# A0A804NLI1 – 6-phosphogluconate dehydrogenase, decarboxylating in Zea mays

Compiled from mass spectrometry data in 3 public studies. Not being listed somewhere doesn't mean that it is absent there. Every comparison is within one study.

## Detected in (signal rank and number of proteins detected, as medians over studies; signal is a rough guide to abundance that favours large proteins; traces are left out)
- root	rank 420 of 1100 (2 studies, 340 to 510)
- leaf	rank 790 of 1500 (1 study)

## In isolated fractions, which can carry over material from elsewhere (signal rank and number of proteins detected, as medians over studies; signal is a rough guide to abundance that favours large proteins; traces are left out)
- root, soluble fraction	rank 240 of 1100 (1 study)